**Plasmodium berghei glideosome associated protein with multiple membrane spans 2, putative (PBANKA_0523900)**

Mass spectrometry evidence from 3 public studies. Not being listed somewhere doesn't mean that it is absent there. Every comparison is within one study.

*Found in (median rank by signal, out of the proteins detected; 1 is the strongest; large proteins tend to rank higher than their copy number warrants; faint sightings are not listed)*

schizonts	#190 of 1800 (1 study)
zygotes	#530 of 1200 (1 study)
salivary gland (Anopheles gambiae with Plasmodium berghei)	#1700 of 3000 (1 study)

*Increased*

salivary glands of adult female Anopheles gambiae mosquitoes | Plasmodium berghei infection vs uninfected | quantified only in P. berghei infected (n=3)